== RPS23 – Ribosomal protein S23 in Canis lupus ==

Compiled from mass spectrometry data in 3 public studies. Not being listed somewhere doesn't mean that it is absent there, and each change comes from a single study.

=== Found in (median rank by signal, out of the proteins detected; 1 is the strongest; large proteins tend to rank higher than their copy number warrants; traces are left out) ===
• endothelial colony-forming cells	#660 of 7200 (1 study)

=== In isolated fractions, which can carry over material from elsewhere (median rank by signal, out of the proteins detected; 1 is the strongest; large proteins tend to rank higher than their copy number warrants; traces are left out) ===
• dog uterine stromal cells, extracellular vesicles	#140 of 2200 (1 study)
• proximal colon, mucus	#550 of 3200 (1 study)
• ileum, mucus	#620 of 3100 (1 study)
• duodenum, mucus	#640 of 3300 (1 study)
• cecum, mucus	#600 of 2700 (1 study)
• jejunum, mucus	#750 of 3500 (1 study)
• distal colon, mucus	#1000 of 3600 (1 study)